Title: RPL3 (Large ribosomal subunit protein uL3), Sus scrofa [Q29293]

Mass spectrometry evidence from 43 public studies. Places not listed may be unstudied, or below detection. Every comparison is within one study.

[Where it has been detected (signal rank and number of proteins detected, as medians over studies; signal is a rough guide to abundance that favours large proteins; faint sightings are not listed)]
• pancreas | rank 110 of 6500 (2 studies, 93 to 120)
• peripheral blood mononuclear cells | rank 120 of 2800 (1 study)
• stomach fundus | rank 110 of 2400 (1 study)
• IPEC-J2 cells (Sus scrofa with Salmonella enterica) | rank 110 of 2100 (1 study)
• IPEC-J2 cells | rank 110 of 2000 (1 study)
• cecum | rank 150 of 3500 (1 study)
• muscle satellite cells | rank 140 of 2700 (1 study)
• pancreatic ductal organoids | rank 250 of 8300 (1 study)
• ileum | rank 170 of 3300 (1 study)
• jejunum (Sus scrofa domesticus with Porcine epidemic diarrhea virus) | rank 110 of 1300 (1 study)
• jejunum | rank 110 of 1300 (1 study)
• anterior pituitary cells | rank 250 of 6400 (1 study)
• monocyte-derived macrophages | rank 43 of 170 (1 study)
• WSL cells | rank 200 of 3300 (2 studies, 160 to 250)
• monocyte-derived macrophages (Sus scrofa with Suid alphaherpesvirus 1) | rank 51 of 200 (1 study)
• left atrium | rank 320 of 5200 (1 study)
• right atrium | rank 340 of 5200 (1 study)
• liver | rank 300 of 3700 (2 studies, 190 to 410)
• monocyte-derived macrophages (Sus scrofa with African swine fever virus) | rank 84 of 270 (1 study)
• duodenum | rank 300 of 3500 (1 study)
• proximal colon | rank 340 of 3500 (1 study)
• jejunum | rank 340 of 3500 (1 study)
• small intestine submucosa | rank 220 of 1300 (1 study)
• granulosa cells | rank 370 of 3700 (2 studies, 270 to 480)
• stomach pylorus | rank 360 of 3000 (1 study)
• left ventricle | rank 470 of 5000 (1 study)
• bladder urothelium | rank 160 of 490 (1 study)
• airway leukocytes | rank 360 of 2400 (1 study)
• pituitary gland | rank 580 of 6400 (1 study)
• oocytes | rank 340 of 1700 (1 study)
• kidney | rank 470 of 3300 (1 study)
• breast | rank 390 of 2200 (1 study)
• skeletal muscle | rank 390 of 2100 (3 studies, 350 to 1200)
• right ventricle | rank 620 of 5000 (1 study)
• skeletal muscle (upper arm) | rank 370 of 1600 (1 study)
• artery | rank 440 of 2100 (1 study)
• skeletal muscle (thigh) | rank 410 of 1700 (1 study)
• mandibular alveolar bone | rank 200 of 400 (1 study)
• distal colon | rank 580 of 3200 (1 study)
• adenohypophysis | rank 530 of 2600 (1 study)
• maxillary alveolar bone | rank 220 of 430 (1 study)
• articular cartilage | rank 260 of 520 (1 study)
• lung | rank 750 of 4200 (2 studies, 420 to 1100)
• liver | rank 530 of 1500 (1 study)
• lung | rank 980 of 4600 (1 study)
• endometrium | rank 1000 of 5100 (1 study)
• vocal fold | rank 620 of 1600 (1 study)
• heart | rank 770 of 2000 (2 studies, 630 to 920)
• lung upper lobe | rank 1000 of 2900 (1 study)
• cerebral cortex | rank 1500 of 4600 (1 study)
• lung lower lobe | rank 1200 of 3200 (1 study)
• longissimus dorsi muscle | rank 1600 of 5100 (1 study)
• caudate nucleus | rank 1700 of 5100 (1 study)
• heart left ventricle | rank 1800 of 3500 (1 study)

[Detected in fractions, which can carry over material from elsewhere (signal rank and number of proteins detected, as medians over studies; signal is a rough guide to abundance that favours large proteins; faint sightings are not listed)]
• liver, microsomes | rank 43 of 1600 (1 study)
• liver, microsomes | rank 210 of 1800 (1 study)
• stomach, decellularized extracellular matrix | rank 180 of 660 (1 study)
• breast, decellularized extracellular matrix | rank 310 of 1300 (1 study)
• gastric parietal cells, stimulation-associated vesicles | rank 520 of 2400 (1 study)
• artery, decellularized extracellular matrix | rank 610 of 2400 (1 study)
• gastric parietal cells, tubulovesicles | rank 680 of 2400 (1 study)

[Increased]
• liver microsomes of Göttingen minipigs | postnatal day 3 vs adult | 1.6× (n=4)
• liver microsomes of Göttingen minipigs | postnatal day 1 vs adult | 1.8× (n=4)
• liver microsomes of Göttingen minipigs | gestational day 108 vs adult | 1.7× (n=4)
• skeletal muscle (tibialis cranialis) of 3.5-month-old pigs | Duchenne muscular dystrophy model (DMD exon 52 deletion) vs wild type | 1.7× (n=3)

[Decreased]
• longissimus dorsi muscle of large-body Lijiang pigs | 6 months vs 0 months old, large-body Lijiang pigs | 3× (n=3)
• longissimus dorsi muscle of small-body Lijiang pigs | 6 months vs 0 months old, small-body Lijiang pigs | 3.1× (n=3)

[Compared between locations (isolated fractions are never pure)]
• heart tissue biopsies of pigs | right atrium vs right ventricle | 2.2× higher (n=3)